## NCDN Neurochondrin, Homo sapiens (entries 1 to 207 of 623)

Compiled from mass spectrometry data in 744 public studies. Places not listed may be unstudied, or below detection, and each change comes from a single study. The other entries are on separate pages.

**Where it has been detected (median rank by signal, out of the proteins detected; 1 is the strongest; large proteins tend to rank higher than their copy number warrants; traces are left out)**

  dentate gyrus  rank 28 of 4900 (1 study)
  CA1 region of hippocampus  rank 64 of 5300 (1 study)
  entorhinal cortex  rank 120 of 4800 (1 study)
  perirhinal cortex  rank 150 of 4900 (1 study)
  premotor cortex  rank 140 of 3700 (1 study)
  temporal cortex  rank 200 of 4800 (2 studies)
  hippocampus  rank 250 of 4100 (4 studies, 70 to 430)
  substantia nigra  rank 240 of 3200 (4 studies, 98 to 500)
  occipital cortex  rank 270 of 3800 (1 study)
  cerebral cortex  rank 350 of 5500 (5 studies, 250 to 760)
  temporal lobe  rank 290 of 3800 (1 study)
  frontal cortex  rank 300 of 3500 (6 studies, 160 to 530)
  parietal cortex  rank 300 of 3700 (1 study)
  brain  rank 330 of 3800 (5 studies, 220 to 490)
  soleus muscle  rank 430 of 5800 (1 study)
  olfactory bulb  rank 310 of 3000 (2 studies, 130 to 500)
  middle temporal gyrus  rank 330 of 3200 (1 study)
  sensorimotor cortex  rank 330 of 3200 (1 study)
  motor cortex  rank 330 of 3000 (1 study)
  cerebellum  rank 440 of 3700 (5 studies, 260 to 740)
  meninges  rank 390 of 2400 (1 study)
  prefrontal cortex  rank 330 of 1600 (3 studies, 160 to 560)
  amygdala  rank 350 of 1700 (1 study)
  HEK293T cells (Homo sapiens with Severe acute respiratory syndrome coronavirus 2)  rank 660 of 5200 (1 study)
  Purkinje cells  rank 540 of 3400 (1 study)
  white matter  rank 430 of 2000 (6 studies, 240 to 670)
  brainstem  rank 660 of 4000 (1 study)
  medulla oblongata  rank 630 of 2900 (1 study)
  differentiated neural progenitor cells  rank 960 of 5900 (1 study)
  dorsolateral prefrontal cortex  rank 680 of 2800 (1 study)
  induced neurons  rank 990 of 5900 (5 studies, 660 to 2800)
  hippocampal graft (Homo sapiens with Mus musculus)  rank 1100 of 7600 (1 study)
  cortical organoids  rank 990 of 4900 (4 studies, 570 to 1900)
  iPSC-derived neurons  rank 1200 of 6800 (6 studies, 560 to 3400)
  brain parenchyma  rank 390 of 570 (1 study)
  NT2-D1 cells  rank 1200 of 4800 (1 study)
  iPSC-derived cortical neurons  rank 1200 of 5500 (2 studies, 580 to 1900)
  iPSC-derived dopaminergic neurons  rank 1600 of 8800 (1 study)
  iPSC-derived macrophages  rank 1600 of 9100 (1 study)
  trigeminal ganglion  rank 860 of 2300 (1 study)
  Flp-In 293 cells  rank 1600 of 7700 (1 study)
  mammary xenograft tumor (Homo sapiens with Mus musculus)  rank 1600 of 8100 (1 study)
  LM2 cells  rank 1700 of 7400 (1 study)
  glioblastoma cells  rank 1600 of 6400 (5 studies, 610 to 4000)
  SaOS-2 cells  rank 1700 of 7000 (1 study)
  hepatic stellate cells  rank 1600 of 6400 (1 study)
  hTERT RPE-1 cells  rank 1700 of 7100 (3 studies, 1600 to 1800)
  NCI-H660 cells  rank 2000 of 9500 (1 study)
  cortical plate  rank 1000 of 2600 (1 study)
  iPSC-derived neural cells  rank 1900 of 8300 (1 study)
  BLM cells  rank 1900 of 7700 (1 study)
  cardiac microtissue  rank 1200 of 3300 (1 study)
  NCI-H1975 cells  rank 1900 of 7900 (1 study)
  iPSC-derived midbrain dopaminergic neurons  rank 1800 of 6800 (2 studies, 1100 to 2500)
  cerebellar cortex  rank 850 of 1500 (1 study)
  UM-UC-3 cells  rank 1400 of 4100 (2 studies)
  iPSC-derived astrocytes (Homo sapiens with JC polyomavirus)  rank 1900 of 7600 (1 study)
  LNCaP cells  rank 1800 of 6100 (6 studies, 1200 to 4300)
  OVCAR-8 cells  rank 1800 of 6300 (2 studies, 1600 to 2000)
  VCaP cells  rank 1800 of 6300 (2 studies, 1600 to 2100)
  iPSC-derived neuronal cells  rank 2000 of 7600 (1 study)
  bone marrow mesenchymal stromal cells  rank 1800 of 5800 (1 study)
  medulloblastoma tumor  rank 2200 of 8300 (1 study)
  high-grade glioma  rank 1400 of 3500 (2 studies, 1300 to 1500)
  H441 cells  rank 2100 of 7600 (3 studies, 2100 to 2600)
  MRC-5 cells (Homo sapiens with Simian adenovirus Y25 with Severe acute respiratory syndrome coronavirus 2)  rank 1900 of 5900 (1 study)
  OECM-1 cells  rank 2000 of 6700 (1 study)
  Kasumi-1 cells  rank 1700 of 5000 (2 studies, 890 to 2600)
  skin fibroblasts  rank 2000 of 6800 (2 studies, 890 to 3100)
  mesenchymal stem cells  rank 1900 of 6300 (3 studies, 1800 to 3800)
  293T cells (Homo sapiens with Severe acute respiratory syndrome coronavirus 2)  rank 2100 of 7600 (1 study)
  PSN1 cells  rank 2300 of 8900 (1 study)
  cholangiocytes  rank 2100 of 7500 (1 study)
  HEK293A cells  rank 1600 of 4400 (1 study)
  cultured cancer cells  rank 2300 of 8300 (1 study)
  GSC456 glioblastoma stem cells  rank 2100 of 7000 (1 study)
  COR-L24 cells  rank 2300 of 8500 (1 study)
  MRC-5 cells  rank 1900 of 5900 (1 study)
  MCF7 and T47D cells  rank 2200 of 7400 (1 study)
  iPSC-derived midbrain progenitor cells  rank 2100 of 6700 (1 study)
  A2780 cells  rank 2200 of 7600 (2 studies, 1900 to 2600)
  lymphoma cell lines  rank 2400 of 9100 (1 study)
  synovial fibroblasts  rank 2000 of 6000 (1 study)
  frontal lobe  rank 1400 of 3000 (1 study)
  SET-2 cells  rank 2000 of 5900 (1 study)
  articular chondrocytes  rank 2200 of 7200 (1 study)
  IMR-90 cells  rank 2200 of 7500 (1 study)
  HEK293 cells  rank 2000 of 6100 (43 studies, middle half 1700 to 2600)
  JJN-3 cells  rank 2400 of 8400 (1 study)
  mammary epithelial and breast cancer cell lines  rank 1700 of 4300 (1 study)
  liver sinusoidal endothelial cells  rank 2200 of 6800 (1 study)
  renal proximal tubular epithelial cells (Homo sapiens with BK polyomavirus)  rank 2300 of 7500 (1 study)
  foreskin fibroblasts  rank 2300 of 7200 (1 study)
  iPS cells  rank 2200 of 7100 (2 studies, 1900 to 2600)
  medulloblastoma  rank 2300 of 7700 (2 studies, 2100 to 2500)
  renal proximal tubular epithelial cells  rank 2300 of 7500 (1 study)
  kidney tubular epithelial cells  rank 2600 of 9200 (1 study)
  HMC3 cells  rank 2400 of 8200 (1 study)
  cervical squamous cell carcinoma cells  rank 2200 of 6300 (1 study)
  OPM-2 cells  rank 2400 of 8100 (1 study)
  stem cell-derived cerebral organoids  rank 2000 of 5600 (1 study)
  293T cells  rank 2000 of 5400 (2 studies, 1900 to 2100)
  HEK293T cells  rank 2100 of 5600 (39 studies, middle half 1600 to 2300)
  HEK293 Flp-In cells  rank 2500 of 8400 (1 study)
  LP-1 cells  rank 2500 of 8100 (1 study)
  H1299 cells  rank 2400 of 7300 (3 studies, 1800 to 3700)
  bladder cancer cell lines  rank 2000 of 4900 (1 study)
  induced pluripotent stem cells  rank 2500 of 7700 (14 studies, middle half 2100 to 2600)
  MM6 cells  rank 2200 of 5900 (1 study)
  A375 cells  rank 2200 of 6000 (12 studies, middle half 1800 to 2800)
  RD cells  rank 2500 of 7700 (2 studies, 1800 to 3200)
  OV81.2 cells  rank 2400 of 7200 (1 study)
  cortical neurons  rank 1300 of 2200 (1 study)
  cardiac organoids  rank 2300 of 6600 (1 study)
  HT-1080 cells  rank 2000 of 5000 (5 studies, 1600 to 2500)
  A375R cells  rank 2200 of 5600 (1 study)
  MDA-MB-231-LM2 cells  rank 2200 of 5600 (1 study)
  tumor pericytes  rank 2200 of 5600 (1 study)
  U-87 MG cells  rank 2500 of 7400 (3 studies, 1700 to 2700)
  OCI-Ly1 cells  rank 2600 of 7900 (1 study)
  skeletal muscle myotubes  rank 1700 of 3400 (2 studies, 1200 to 2200)
  embryoid bodies  rank 2500 of 7200 (1 study)
  telencephalic organoids  rank 2300 of 5900 (1 study)
  Flp-In T-REx 293 cells  rank 2700 of 8300 (1 study)
  Mono-Mac-6 cells  rank 2300 of 6000 (1 study)
  organotypic epidermis  rank 2400 of 6700 (1 study)
  dental pulp stem cells  rank 2000 of 4400 (1 study)
  SQ20B cells  rank 1700 of 3200 (1 study)
  pluripotent stem cell-derived neurons  rank 1900 of 4100 (1 study)
  HFFF-TERT fibroblasts (Homo sapiens with human cytomegalovirus)  rank 2300 of 5800 (1 study)
  Panc-1 cells  rank 2400 of 6600 (5 studies, 1800 to 3900)
  U1 cells (Homo sapiens with Human immunodeficiency virus 1)  rank 2400 of 6400 (1 study)
  QBI-293 cells  rank 2500 of 7000 (1 study)
  LUHMES cells  rank 2100 of 4700 (2 studies, 1800 to 2300)
  granulosa cells  rank 2100 of 4600 (3 studies, 1400 to 3800)
  TIG-3 cells  rank 2500 of 6700 (1 study)
  THP-1 macrophages (Homo sapiens with Vaccinia virus)  rank 2600 of 7200 (1 study)
  ovarian clear cell carcinoma cells  rank 2400 of 6100 (1 study)
  SKM-1 cells  rank 2400 of 6000 (1 study)
  SH-SY5Y cells  rank 2700 of 7500 (12 studies, middle half 2100 to 3000)
  MD55A3 cells  rank 2700 of 7700 (1 study)
  placenta barrier model  rank 2600 of 7000 (1 study)
  SD-1 cells  rank 2400 of 5700 (1 study)
  NCI-H1568 cells  rank 2700 of 7200 (1 study)
  MO3.13 cells  rank 1800 of 3200 (1 study)
  adrenal medulla  rank 1500 of 2400 (1 study)
  KURAMOCHI cells  rank 2200 of 5100 (1 study)
  prostate tumor orthograft (Homo sapiens with Mus musculus)  rank 1700 of 3000 (1 study)
  Ewing sarcoma cells  rank 2700 of 7300 (1 study)
  AC16 cells  rank 2500 of 6500 (2 studies, 1600 to 3400)
  DAOY cells  rank 2400 of 5900 (2 studies, 2300 to 2500)
  SCaBER cells  rank 2300 of 5400 (1 study)
  OVSAHO cells  rank 2200 of 5000 (1 study)
  KBM-7 cells  rank 2700 of 7500 (1 study)
  HUVEC-CS cells  rank 2400 of 5900 (1 study)
  MEL202 R625G-DEG cells  rank 2800 of 7900 (1 study)
  cancer-associated fibroblasts  rank 2600 of 6700 (2 studies, 1900 to 3300)
  WM239A cells  rank 2700 of 7200 (1 study)
  midbrain organoids  rank 2100 of 4400 (2 studies, 820 to 3400)
  SK-BR-3 cells  rank 2400 of 5600 (1 study)
  NCI-H1650 cells  rank 1900 of 3300 (1 study)
  H460 cells  rank 2600 of 6500 (1 study)
  U937 cells  rank 2400 of 5400 (6 studies, 2100 to 3200)
  skin organoid epidermis  rank 2700 of 7100 (1 study)
  DLD-1 cells  rank 3100 of 8900 (3 studies, 2700 to 4500)
  H9 embryonic stem cells  rank 2200 of 4600 (1 study)
  K562 cells  rank 2600 of 6200 (18 studies, middle half 2300 to 3000)
  Expi293F cells  rank 1900 of 3400 (1 study)
  SK-N-BE(2) cells  rank 2700 of 6800 (2 studies, 2400 to 2900)
  SNU-C5 cells (Homo sapiens with Escherichia coli)  rank 3100 of 9100 (1 study)
  EOL-1 cells  rank 2500 of 5900 (1 study)
  cerebral organoids  rank 2700 of 6500 (6 studies, 1200 to 3500)
  left ventricle  rank 2700 of 6700 (2 studies, 2700 to 2800)
  SK-N-BE(2)-C cells  rank 2300 of 4700 (1 study)
  SK-MEL-28 cells  rank 3400 of 11000 (1 study)
  UT-7 cells  rank 2500 of 5900 (1 study)
  EGI-1 cells  rank 2500 of 5800 (1 study)
  ARPE-19 cells  rank 2700 of 6600 (2 studies, 1900 to 3500)
  MCF-7 cells  rank 2700 of 6400 (17 studies, middle half 2100 to 2900)
  glioma stem cells  rank 2800 of 7000 (3 studies, 1700 to 3100)
  epidermis of skin equivalent  rank 2000 of 3700 (1 study)
  MOLM-13 cells  rank 2300 of 4800 (4 studies, 990 to 3100)
  MelJuSo cells  rank 2700 of 6700 (1 study)
  1321N1 cells  rank 3500 of 11000 (1 study)
  LN-229 cells  rank 1800 of 2900 (1 study)
  limbal epithelial stem cells  rank 2200 of 4100 (1 study)
  urothelial cells  rank 2900 of 7500 (1 study)
  MDA-MB-231 cells  rank 2500 of 5700 (19 studies, middle half 2000 to 3100)
  RPE1 cells  rank 2300 of 4600 (3 studies, 910 to 2500)
  BJ-5ta cells  rank 2700 of 6400 (1 study)
  PL-21 cells  rank 2600 of 5700 (1 study)
  MCF10A cells  rank 2900 of 7300 (4 studies, 2200 to 4400)
  dermal microvascular endothelial cells  rank 2800 of 6700 (2 studies, 2300 to 3200)
  T cells  rank 2200 of 4100 (4 studies, 1500 to 3200)
  iPSC-derived microglia  rank 2700 of 6500 (1 study)
  iPSC-derived cardioids  rank 2300 of 4600 (1 study)
  SK-MEL-147 cells  rank 3000 of 8000 (1 study)
  CD8+ CAR-T cells  rank 2700 of 6400 (1 study)
  A-498 cells  rank 2900 of 7400 (1 study)
  adipose-derived stem cells  rank 1900 of 3100 (1 study)
  urothelial cells (Homo sapiens with BK polyomavirus)  rank 3000 of 7500 (1 study)
  pancreatic cancer cells  rank 2900 of 7000 (2 studies, 2600 to 3200)
  cancer cell lines  rank 2900 of 6900 (2 studies, 2100 to 3600)
  Huh7 cells (Homo sapiens with Severe acute respiratory syndrome coronavirus 2)  rank 3000 of 7600 (1 study)
  glioblastoma tumor  rank 1900 of 3100 (1 study)
  MEG-01 cells  rank 3000 of 7300 (2 studies, 2800 to 3100)
  MM.1S cells  rank 2900 of 6800 (5 studies, 2200 to 3700)